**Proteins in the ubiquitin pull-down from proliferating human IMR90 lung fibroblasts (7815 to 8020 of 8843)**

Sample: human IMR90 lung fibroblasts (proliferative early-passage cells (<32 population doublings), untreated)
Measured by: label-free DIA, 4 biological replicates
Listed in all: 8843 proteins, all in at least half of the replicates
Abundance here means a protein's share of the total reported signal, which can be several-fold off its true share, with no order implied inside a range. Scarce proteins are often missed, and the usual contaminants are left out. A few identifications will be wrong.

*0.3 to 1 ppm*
AADAT Kynurenine/alpha-aminoadipate aminotransferase, mitochondrial
ABCA2 ATP-binding cassette sub-family A member 2
ACVR2A Activin receptor type-2A
ADAMTSL1 ADAMTS-like protein 1
ADGRG6 Adhesion G-protein coupled receptor G6
ALG14 UDP-N-acetylglucosamine transferase subunit ALG14
ANKRD49 Ankyrin repeat domain-containing protein 49
AP3S2 AP-3 complex subunit sigma-2
APBA2 Amyloid-beta A4 precursor protein-binding family A member 2
APOBEC3G DNA dC->dU-editing enzyme APOBEC-3G
ARHGAP19 Rho GTPase-activating protein 19
ARNT Aryl hydrocarbon receptor nuclear translocator
ARV1 Protein ARV1
ATAD5 ATPase family AAA domain-containing protein 5
B3GNT9 UDP-GlcNAc:betaGal beta-1,3-N-acetylglucosaminyltransferase 9
BANP Protein BANP
BARD1 BRCA1-associated RING domain protein 1
BCAS4 Breast carcinoma-amplified sequence 4
BCKDHB 2-oxoisovalerate dehydrogenase subunit beta, mitochondrial
BCL3 B-cell lymphoma 3 protein
BLM RecQ-like DNA helicase BLM
BLTP1 Bridge-like lipid transfer protein family member 1
BTG1 Protein BTG1
C19orf25 UPF0449 protein C19orf25
C19orf47 Uncharacterized protein C19orf47
CAAP1 Caspase activity and apoptosis inhibitor 1
CALHM2 Calcium homeostasis modulator protein 2
CAPRIN2 Caprin-2
CCDC102A Coiled-coil domain-containing protein 102A
CCDC71 Coiled-coil domain-containing protein 71
CCDC85A Coiled-coil domain-containing protein 85A
CCNI Cyclin-I
CCNQ Cyclin-Q
CDCA7L Cell division cycle-associated 7-like protein
CDKN3 Cyclin-dependent kinase inhibitor 3
CEBPD CCAAT/enhancer-binding protein delta
CEMIP Cell migration-inducing and hyaluronan-binding protein
CENPA Histone H3-like centromeric protein A
CENPN Centromere protein N
CFAP410 Cilia- and flagella-associated protein 410
CLDN12 Claudin-12
CNOT8 CCR4-NOT transcription complex subunit 8
COQ3 Ubiquinone biosynthesis O-methyltransferase, mitochondrial
CPAP Centrosomal P4.1-associated protein
CTSH Pro-cathepsin H
CXXC1 CXXC-type zinc finger protein 1
DCBLD1 Discoidin, CUB and LCCL domain-containing protein 1
DEF8 Differentially expressed in FDCP 8 homolog
DGKE Diacylglycerol kinase epsilon
DLG4 Disks large homolog 4
DNAAF9 Dynein axonemal assembly factor 9
DNAJB5 DnaJ homolog subfamily B member 5
DNAJB9 DnaJ homolog subfamily B member 9
DOCK9 Dedicator of cytokinesis protein 9
DONSON Protein downstream neighbor of Son
DPH7 Diphthine methyltransferase
DTNA Dystrobrevin alpha
DTX3 Probable E3 ubiquitin-protein ligase DTX3
DUSP7 Dual specificity protein phosphatase 7
DZIP3 E3 ubiquitin-protein ligase DZIP3
E4F1 Transcription factor E4F1
ECHDC3 Enoyl-CoA hydratase domain-containing protein 3, mitochondrial
EID1 EP300-interacting inhibitor of differentiation 1
EIF2AK1 Eukaryotic translation initiation factor 2-alpha kinase 1
ELOVL6 Very long chain fatty acid elongase 6
ETS2 Protein C-ets-2
FANCA Fanconi anemia group A protein
FBLN5 Fibulin-5
FBN2 Fibrillin-2
FCSK L-fucose kinase
FLRT2 Leucine-rich repeat transmembrane protein FLRT2
FMN1 Formin-1
FOXL1 Forkhead box protein L1
GAS2L3 GAS2-like protein 3
GBP2 Guanylate-binding protein 2
GEN1 Flap endonuclease GEN homolog 1
GNB5 Guanine nucleotide-binding protein subunit beta-5
GNPTAB N-acetylglucosamine-1-phosphotransferase subunits alpha/beta
GPATCH2 G patch domain-containing protein 2
GPR155 Lysosomal cholesterol signaling protein
HEPH Hephaestin
HOXB4 Homeobox protein Hox-B4
HPS1 BLOC-3 complex member HPS1
HSBP1 Heat shock factor-binding protein 1
IFT46 Intraflagellar transport protein 46 homolog
IGFBP6 Insulin-like growth factor-binding protein 6
INO80B INO80 complex subunit B
INPP4B Inositol polyphosphate 4-phosphatase type II
INPP5B Type II inositol 1,4,5-trisphosphate 5-phosphatase
INTS15 Integrator complex subunit 15
JAG1 Protein jagged-1
JKAMP JNK1/MAPK8-associated membrane protein
KAZN Kazrin
KCTD13 BTB/POZ domain-containing adapter for CUL3-mediated RhoA degradation protein 1
KIAA0753 Protein moonraker
KIF18B Kinesin-like protein KIF18B
KLHL18 Kelch-like protein 18
KLHL8 Kelch-like protein 8
LACC1 Purine nucleoside phosphorylase LACC1
LBH Protein LBH
LHFPL2 LHFPL tetraspan subfamily member 2 protein
LIN9 Protein lin-9 homolog
MACIR Macrophage immunometabolism regulator
MED7 Mediator of RNA polymerase II transcription subunit 7
MFHAS1 Malignant fibrous histiocytoma-amplified sequence 1
MKRN1 E3 ubiquitin-protein ligase makorin-1
MMAA Methylmalonic aciduria type A protein, mitochondrial
NAA80 N-alpha-acetyltransferase 80
NATD1 Protein NATD1
NCOA2 Nuclear receptor coactivator 2
NCOA7 Nuclear receptor coactivator 7
NFKBIL1 NF-kappa-B inhibitor-like protein 1
NHSL3 NHS-like protein 3
NR1D1 Nuclear receptor subfamily 1 group D member 1
NRIP3 Nuclear receptor-interacting protein 3
NUDT12 NAD-capped RNA hydrolase NUDT12
NXPE3 NXPE family member 3
ODC1 Ornithine decarboxylase
OGFOD2 2-oxoglutarate and iron-dependent oxygenase domain-containing protein 2
OSCP1 Protein OSCP1
OTUB2 Ubiquitin thioesterase OTUB2
P4HA3 Prolyl 4-hydroxylase subunit alpha-3
PAG1 Phosphoprotein associated with glycosphingolipid-enriched microdomains 1
PCDHGA4 Protocadherin gamma-A4
PHETA1 Sesquipedalian-1
PHLPP2 PH domain leucine-rich repeat-containing protein phosphatase 2
PHTF2 Protein PHTF2
PIGW Glucosaminyl-phosphatidylinositol-acyltransferase PIGW
PINK1 Serine/threonine-protein kinase PINK1, mitochondrial
PLA2G4B Cytosolic phospholipase A2 beta
PLTP Phospholipid transfer protein
PLXNA2 Plexin-A2
PNKD Probable thioesterase PNKD
POLH DNA polymerase eta
PPP2R3C Serine/threonine-protein phosphatase 2A regulatory subunit B'' subunit gamma
PRDM2 PR domain zinc finger protein 2
PROSER2 Proline and serine-rich protein 2
PRR16 Protein Largen
PWWP3A PWWP domain-containing DNA repair factor 3A
PXYLP1 2-phosphoxylose phosphatase 1
PYGO2 Pygopus homolog 2
PYROXD1 Pyridine nucleotide-disulfide oxidoreductase domain-containing protein 1
RAB3IL1 Guanine nucleotide exchange factor for Rab-3A
RBM41 RNA-binding protein 41
RILPL2 RILP-like protein 2
RIN2 Ras and Rab interactor 2
RMI1 RecQ-mediated genome instability protein 1
RNF145 RING finger protein 145
RNF168 E3 ubiquitin-protein ligase RNF168
ROR1 Inactive tyrosine-protein kinase transmembrane receptor ROR1
ROR2 Tyrosine-protein kinase transmembrane receptor ROR2
RPAP2 Putative RNA polymerase II subunit B1 CTD phosphatase RPAP2
RPP25 Ribonuclease P protein subunit p25
RRAD GTP-binding protein RAD
RREB1 Ras-responsive element-binding protein 1
SAMD9L Sterile alpha motif domain-containing protein 9-like
SCNM1 Sodium channel modifier 1
SCUBE3 Signal peptide, CUB and EGF-like domain-containing protein 3
SEMA3F Semaphorin-3F
SENP2 Sentrin-specific protease 2
SERPINI1 Neuroserpin
SGCE Epsilon-sarcoglycan
SHQ1 Protein SHQ1 homolog
SLC15A3 Solute carrier family 15 member 3
SLC22A4 Solute carrier family 22 member 4
SLC26A6 Solute carrier family 26 member 6
SLC35C2 Solute carrier family 35 member C2
SLC35D2 Nucleotide sugar transporter SLC35D2
SLCO3A1 Solute carrier organic anion transporter family member 3A1
SNRNP48 U11/U12 small nuclear ribonucleoprotein 48 kDa protein
SOD3 Extracellular superoxide dismutase [Cu-Zn]
SOX11 Transcription factor SOX-11
SSPN Sarcospan
ST6GALNAC3 Alpha-N-acetylgalactosaminide alpha-2,6-sialyltransferase 3
STIMATE Store-operated calcium entry regulator STIMATE
STK11 Serine/threonine-protein kinase STK11
STK16 Serine/threonine-protein kinase 16
SUCO SUN domain-containing ossification factor
SZT2 KICSTOR complex protein SZT2
TAF1C TATA box-binding protein-associated factor RNA polymerase I subunit C
TBC1D9 TBC1 domain family member 9
TEDC1 Tubulin epsilon and delta complex protein 1
TFAP4 Transcription factor AP-4
THBS2 Thrombospondin-2
TOB2 Protein Tob2
TPCN1 Two pore channel protein 1
TPGS1 Tubulin polyglutamylase complex subunit 1
TRDMT1 tRNA (cytosine(38)-C(5))-methyltransferase
TRIM6-TRIM34 RING-type E3 ubiquitin transferase
TSTD2 Thiosulfate sulfurtransferase/rhodanese-like domain-containing protein 2
USP12 Ubiquitin carboxyl-terminal hydrolase 12
USP30 Ubiquitin carboxyl-terminal hydrolase 30
USP53 Ubiquitin carboxyl-terminal hydrolase 53
UVSSA UV-stimulated scaffold protein A
VHL von Hippel-Lindau disease tumor suppressor
WDR19 WD repeat-containing protein 19
ZBTB10 Zinc finger and BTB domain-containing protein 10
ZBTB17 Zinc finger and BTB domain-containing protein 17
ZBTB40 Zinc finger and BTB domain-containing protein 40
ZDHHC12 Palmitoyltransferase ZDHHC12
ZMAT5 Zinc finger matrin-type protein 5
ZNF121 Zinc finger protein 121
ZNF146 Zinc finger protein OZF
ZNF267 Zinc finger protein 267
ZNF697 Zinc finger protein 697
ZRSR2 U2 small nuclear ribonucleoprotein auxiliary factor 35 kDa subunit-related protein 2